== Znf106 (Zinc finger protein 106) in Mus musculus [O88466] ==

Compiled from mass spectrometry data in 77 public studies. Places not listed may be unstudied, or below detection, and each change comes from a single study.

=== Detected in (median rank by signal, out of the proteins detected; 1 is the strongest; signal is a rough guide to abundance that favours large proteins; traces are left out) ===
forearm bone; rank 1200 of 6400 (1 study)
cortical GFP-negative cells; rank 990 of 3200 (1 study)
activated CD4+ T cells; rank 1300 of 4600 (2 studies, 1200 to 1400)
immortalized bone marrow-derived macrophages; rank 1900 of 5700 (2 studies, 830 to 3000)
B16-F10 cells; rank 2600 of 7400 (1 study)
CGR8 cells; rank 2400 of 6000 (1 study)
E0771 cells; rank 2400 of 6000 (1 study)
embryonic stem cells; rank 2400 of 5100 (20 studies, middle half 2100 to 3100)
pluripotent stem cells; rank 3100 of 7000 (1 study)
Th2 cells; rank 3200 of 7200 (1 study)
MutuDC cells; rank 3300 of 6400 (1 study)
gastruloids; rank 3000 of 5000 (1 study)
embryonic fibroblasts; rank 3800 of 7300 (6 studies, 1300 to 5100)
J774A.1 cells; rank 3500 of 5900 (1 study)
spermatogonia; rank 4100 of 7300 (1 study)
lymph node T cells; rank 4100 of 7000 (1 study)
CD8+ T cells; rank 4100 of 6800 (3 studies, 3700 to 4400)
colon epithelium (Mus musculus with Citrobacter rodentium); rank 4000 of 6300 (1 study)
CD4+ T cells; rank 4200 of 7100 (3 studies, 4100 to 4600)
lung adenocarcinoma cells; rank 3700 of 5500 (1 study)
BV-2 cells; rank 4500 of 7100 (2 studies, 3900 to 5200)
colon epithelial cells; rank 4800 of 7700 (1 study)
T cells; rank 4600 of 6800 (2 studies, 4100 to 5100)
bone marrow-derived macrophages; rank 5100 of 7800 (1 study)
IMG microglial cells; rank 5600 of 8100 (1 study)
spinal cord macrophages; rank 5700 of 8400 (1 study)

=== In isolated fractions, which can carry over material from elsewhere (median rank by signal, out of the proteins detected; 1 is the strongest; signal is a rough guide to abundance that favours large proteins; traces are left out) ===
embryonic stem cells, chromatin; rank 580 of 3500 (5 studies, 160 to 890)
pluripotent stem cells, chromatin; rank 930 of 5600 (1 study)
epiblast stem cells, chromatin; rank 950 of 4000 (1 study)
early differentiated embryonic stem cells, chromatin; rank 1000 of 4200 (1 study)
embryonic stem cells, nuclear extract; rank 970 of 3800 (1 study)
embryonic stem cells, mitotic chromosomes; rank 930 of 3100 (1 study)

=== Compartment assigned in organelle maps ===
nucleus, non-chromatin; E14TG2a cells

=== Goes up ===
LPS + IL-4 stimulation vs naive, in primary B cells from mouse lymph nodes, activated in culture: 7-fold (n=3)
activated vs naive, in primary B cells from mouse lymph nodes: 2.8-fold (n=3)
LPS and IL-4 (24 h) vs naive, in CD19+ B cells sorted from lymph nodes of adult C57BL/6 mice: 2.5-fold (n=3)
anti-CD40 (40 h) vs naive, in B cells purified from lymph nodes of adult C57BL/6 mice: 1.8-fold (n=3)
anti-CD40 + IL-4 (40 h) vs naive, in B cells purified from lymph nodes of adult C57BL/6 mice: 2.7-fold (n=3)
anti-IgM (40 h) vs naive, in B cells purified from lymph nodes of adult C57BL/6 mice: 2-fold (n=3)
anti-IgM + anti-CD40 (40 h) vs naive, in B cells purified from lymph nodes of adult C57BL/6 mice: 2.9-fold (n=3); this study has 2 more such comparisons
wild-type C. rodentium-attached cells (6 dpi) vs uninfected, in EpCAM+ colonic epithelial cells sorted from distal colon of C57BL/6 mice: 1.5-fold (n=3)
CRM12 C. rodentium-attached cells (6 dpi) vs uninfected, in EpCAM+ colonic epithelial cells sorted from distal colon of C57BL/6 mice: 1.6-fold (n=3)
CYLD-deficient vs wild-type, day 3 of reprogramming, in mouse embryonic fibroblasts and early iPSC colonies during reprogramming with Yamanaka factors: 1.6-fold (n=3)
CYLD-deficient vs wild-type, day 4 of reprogramming, in mouse embryonic fibroblasts and early iPSC colonies during reprogramming with Yamanaka factors: 2.3-fold (n=3)
day 3 vs day 0 of reprogramming, CYLD-deficient, in mouse embryonic fibroblasts and early iPSC colonies during reprogramming with Yamanaka factors: 1.7-fold (n=3)
2i + LIF medium vs serum + LIF medium, in chromatin purified by SPACE from 46C mouse embryonic stem cells: 1.8-fold (n=2)
NPLC0393 vs no NPLC0393, both with CCl4, in liver of male C57BL/6 mice: 1.8-fold (n=3)
morula vs 8-cell embryo, in mouse oocytes and preimplantation embryos: 2-fold (n=3)

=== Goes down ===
Myc knockout vs control, in splenic follicular B cells from mice, sorted and activated in culture with anti-IgM and IL-4 for 24 h: 1.7-fold (n=3)
rapamycin vs no rapamycin, both with anti-IgM + anti-CD40 + IL-4, in primary B cells from mouse lymph nodes, activated in culture: 1.7-fold (n=3)
C. rodentium-attached vs non-attached cells, wild-type infection at 6 dpi, in EpCAM+ colonic epithelial cells sorted from distal colon of C57BL/6 mice: 1.5-fold (n=3)
Ctu1 knockout vs control, both with 50 nM rapamycin, in mouse EPP2 pancreatic cancer cells with doxycycline-induced Cas9: 1.9-fold (n=5)
Elp3 knockout vs control, both with 50 nM rapamycin, in mouse EPP2 pancreatic cancer cells with doxycycline-induced Cas9: 1.5-fold (n=5)
50 nM rapamycin (40 h) vs DMSO in Ctu1 knockout cells, in mouse EPP2 pancreatic cancer cells with doxycycline-induced Cas9: 1.5-fold (n=5)
48 h vs 0 h, in mouse embryonic stem cell-derived gastruloids: 1.5-fold (n=3)
72 h vs 0 h, in mouse embryonic stem cell-derived gastruloids: 2.3-fold (n=3)
96 h vs 0 h, in mouse embryonic stem cell-derived gastruloids: 3.1-fold (n=3)
120 h vs 0 h, in mouse embryonic stem cell-derived gastruloids: 2.7-fold (n=3)
IL-4 and IL-33 vs untreated, in cultured primary mouse mast cells: 1.7-fold (n=4)
IgE, IL-4 and IL-33 vs untreated, in cultured primary mouse mast cells: 1.7-fold (n=4)
early diplotene vs late pachytene spermatocytes, in sorted male germ cells from mouse testis: 1.5-fold (n=3)

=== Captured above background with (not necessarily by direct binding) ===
SPIC-GFP pull-down vs wild-type control pull-down, 2i inhibitors and LIF for 3 days, in anti-GFP pull-downs from nuclear extracts of mouse E14 embryonic stem cells: 2.4-fold (n=3)
mTurbo-RBM7 (10 min biotin) vs untagged cells (10 min biotin), in streptavidin pull-downs from mouse embryonic stem cells: 290-fold (n=3)

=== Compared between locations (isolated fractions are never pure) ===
nucleus vs whole cell input, in mouse neural stem cells: 1.9-fold higher (n=4)

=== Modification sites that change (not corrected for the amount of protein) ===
S1040 phosphorylation (O88466): insulin (100 nM, 10 min) vs no insulin, in control cells, in mouse 3T3-L1 adipocytes differentiated in culture: 2.1-fold lower (n=6)
S1040 phosphorylation (O88466): insulin (100 nM, 10 min) vs no insulin, in MPQ-treated cells, in mouse 3T3-L1 adipocytes differentiated in culture: 2.7-fold lower (n=4)
S1040 phosphorylation (O88466): chronic insulin vs untreated, both insulin-stimulated, in mouse 3T3-L1 adipocytes differentiated in culture: 1.6-fold higher (n=4)
S1040 phosphorylation (O88466): EPO vs untreated, wild-type JAK2, in mouse Ba/F3 pro-B cells expressing JAK2: 2-fold lower (n=4)
S1040 phosphorylation (O88466): ruxolitinib and EPO vs EPO alone, wild-type JAK2, in mouse Ba/F3 pro-B cells expressing JAK2: 2.3-fold higher (n=4)
S1041 phosphorylation (O88466): insulin (100 nM, 10 min) vs no insulin, in control cells, in mouse 3T3-L1 adipocytes differentiated in culture: 2-fold lower (n=6)
S1041 phosphorylation (O88466): chronic insulin vs untreated, both insulin-stimulated, in mouse 3T3-L1 adipocytes differentiated in culture: 1.6-fold higher (n=4)
S1041 phosphorylation (O88466): EPO vs untreated, wild-type JAK2, in mouse Ba/F3 pro-B cells expressing JAK2: 2.4-fold lower (n=4)
S1041 phosphorylation (O88466): ruxolitinib and EPO vs EPO alone, wild-type JAK2, in mouse Ba/F3 pro-B cells expressing JAK2: 2.3-fold higher (n=4)
S1291 phosphorylation (O88466): chronic insulin vs untreated, both insulin-stimulated, in mouse 3T3-L1 adipocytes differentiated in culture: 1.7-fold lower (n=4)
S1296 phosphorylation (O88466): chronic insulin vs untreated, both insulin-stimulated, in mouse 3T3-L1 adipocytes differentiated in culture: 1.7-fold lower (n=4)
S1296 phosphorylation (O88466): quizartinib (24 h) vs untreated, in mouse Ba/F3 cells expressing FLT3-ITD with the insertion in the juxtamembrane domain: 1.6-fold lower (n=4)
S1296 phosphorylation (O88466): day 3 vs day 1 after plating, wild-type Erk1, in mouse NIH3T3 cell clones stably expressing human Erk1: 2.2-fold lower (n=3)
S1313 phosphorylation (O88466): JAK2 V617F vs wild-type JAK2, both untreated, in mouse Ba/F3 pro-B cells expressing JAK2: quantified only in V617F untreated (n=4)
S1339 phosphorylation (O88466): JAK2 V617F vs wild-type JAK2, both untreated, in mouse Ba/F3 pro-B cells expressing JAK2: 1.5-fold higher (n=4)
S1339 phosphorylation (O88466): quizartinib (24 h) vs untreated, in mouse Ba/F3 cells expressing FLT3-ITD with the insertion in the juxtamembrane domain: 1.7-fold lower (n=4)
S1410 phosphorylation (O88466): Ybx1 shRNA knockdown vs non-targeting shRNA, in mouse Ba/F3 pro-B cells expressing JAK2 V617F: 1.6-fold lower (n=4)
S1410 phosphorylation (UID41701): 0.1 Gy X-rays vs unirradiated, 0.5 h after irradiation, in mouse IB10 embryonic stem cells: 2.1-fold higher (n=6)
S1410 phosphorylation (UID41701): 1 Gy X-rays vs unirradiated, 0.5 h after irradiation, in mouse IB10 embryonic stem cells: 7.9-fold higher (n=6)
S1410 phosphorylation (UID41701): 0.1 Gy X-rays vs unirradiated, 24 h after irradiation, in mouse IB10 embryonic stem cells: 2.5-fold higher (n=6)
S1476 phosphorylation (UID41698): 0.1 Gy X-rays vs unirradiated, 24 h after irradiation, in mouse IB10 embryonic stem cells: 2.1-fold higher (n=6)
S431 phosphorylation (O88466): quizartinib (24 h) vs untreated, in mouse Ba/F3 cells expressing FLT3-ITD with the insertion in the juxtamembrane domain: 1.8-fold lower (n=4)
S470 phosphorylation (O88466): BCNU and auranofin (2 h) vs untreated, both stimulated with insulin, in 3T3-L1 adipocytes differentiated in culture from fibroblasts: 2.8-fold higher (n=4)
S470 phosphorylation (O88466): insulin stimulation vs no insulin, both untreated, in 3T3-L1 adipocytes differentiated in culture from fibroblasts: quantified only in control insulin (n=4)
S470 phosphorylation (O88466): insulin (100 nM, 10 min) vs no insulin, in control cells, in mouse 3T3-L1 adipocytes differentiated in culture: 12-fold higher (n=6)
S470 phosphorylation (O88466): insulin (100 nM, 10 min) vs no insulin, in dexamethasone-treated cells, in mouse 3T3-L1 adipocytes differentiated in culture: 16-fold higher (n=4)
S470 phosphorylation (O88466): insulin (100 nM, 10 min) vs no insulin, in TNF-treated cells, in mouse 3T3-L1 adipocytes differentiated in culture: 12-fold higher (n=4)
S470 phosphorylation (O88466): TNF vs untreated, both insulin-stimulated, in mouse 3T3-L1 adipocytes differentiated in culture: 2.5-fold lower (n=4)
S470 phosphorylation (O88466): antimycin A vs untreated, both insulin-stimulated, in mouse 3T3-L1 adipocytes differentiated in culture: 2-fold lower (n=4)
S470 phosphorylation (O88466): 5 min of epiblast-like cell induction vs untreated, in mouse embryonic stem cells (E14TG2a) differentiated towards epiblast-like cells: 3.6-fold higher (n=4)
S876 phosphorylation (O88466): chronic insulin vs untreated, both insulin-stimulated, in mouse 3T3-L1 adipocytes differentiated in culture: 2.9-fold lower (n=4)
S876 phosphorylation (O88466): antimycin A vs untreated, both insulin-stimulated, in mouse 3T3-L1 adipocytes differentiated in culture: 2-fold lower (n=4)
S876 phosphorylation (O88466): HBSS starvation (1 h) vs fed DMEM, in ULK1-re-expressing cells, in ULK1/ULK2 double knockout mouse embryonic fibroblasts: 2-fold higher (n=5)
S878 phosphorylation (O88466): JAK2 V617F vs wild-type JAK2, both untreated, in mouse Ba/F3 pro-B cells expressing JAK2: quantified only in V617F untreated (n=4)
S878 phosphorylation (O88466): quizartinib (24 h) vs untreated, in mouse Ba/F3 cells expressing FLT3-ITD with the insertion in the juxtamembrane domain: 2.5-fold lower (n=4)
S878 phosphorylation (O88466): HBSS starvation (1 h) vs fed DMEM, in ULK1-re-expressing cells, in ULK1/ULK2 double knockout mouse embryonic fibroblasts: 4.3-fold lower (n=5)
S881 phosphorylation (O88466): JAK2 V617F vs wild-type JAK2, both untreated, in mouse Ba/F3 pro-B cells expressing JAK2: quantified only in V617F untreated (n=4)
S881 phosphorylation (O88466): BVD-523 vs no inhibitor, Erk1 R84S, day 3, in mouse NIH3T3 cell clones stably expressing human Erk1: 2.6-fold lower (n=3)
S909 phosphorylation (O88466): insulin (100 nM, 10 min) vs no insulin, in MPQ-treated cells, in mouse 3T3-L1 adipocytes differentiated in culture: 6.5-fold lower (n=4)
S981 phosphorylation (O88466): 4OHT induction of cRAF-ErT2 (2 h) vs non-induced, both with DMSO, in Erk1-knockout, Erk2-null mouse embryonic stem cells expressing analogue-sensitive Erk2 Q103A and inducible cRAF-ErT2: 1.7-fold lower (n=3)
T1036 phosphorylation (O88466): JAK2 V617F vs wild-type JAK2, both untreated, in mouse Ba/F3 pro-B cells expressing JAK2: 5.8-fold higher (n=4)
T1036 phosphorylation (O88466): quizartinib (1.5 h) vs untreated, in mouse Ba/F3 cells expressing FLT3-ITD with the insertion in the juxtamembrane domain: 3.7-fold lower (n=4)
T1328 phosphorylation (O88466): chronic insulin vs untreated, both insulin-stimulated, in mouse 3T3-L1 adipocytes differentiated in culture: 2.6-fold lower (n=4)
T1328 phosphorylation (O88466): antimycin A vs untreated, both insulin-stimulated, in mouse 3T3-L1 adipocytes differentiated in culture: 2.4-fold lower (n=4)
T1331 phosphorylation (O88466): chronic insulin vs untreated, both insulin-stimulated, in mouse 3T3-L1 adipocytes differentiated in culture: 1.8-fold lower (n=4)
T1331 phosphorylation (O88466): antimycin A vs untreated, both insulin-stimulated, in mouse 3T3-L1 adipocytes differentiated in culture: 2.4-fold lower (n=4)
T1383 phosphorylation (O88466): JAK2 V617F vs wild-type JAK2, both untreated, in mouse Ba/F3 pro-B cells expressing JAK2: 1.5-fold higher (n=4)
T1383 phosphorylation (O88466): quizartinib (24 h) vs untreated, in mouse Ba/F3 cells expressing FLT3-ITD with the insertion in the juxtamembrane domain: 2.4-fold lower (n=4)
T575 phosphorylation (O88466): day 3 vs day 1 after plating, Erk1 R84H, in mouse NIH3T3 cell clones stably expressing human Erk1: 3.5-fold lower (n=3)
T575 phosphorylation (O88466): BVD-523 vs no inhibitor, Erk1 R84S, day 3, in mouse NIH3T3 cell clones stably expressing human Erk1: 2-fold lower (n=3)
T978 phosphorylation (O88466): 4OHT induction of cRAF-ErT2 (2 h) vs non-induced, both with DMSO, in Erk1-knockout, Erk2-null mouse embryonic stem cells expressing analogue-sensitive Erk2 Q103A and inducible cRAF-ErT2: 1.6-fold lower (n=3)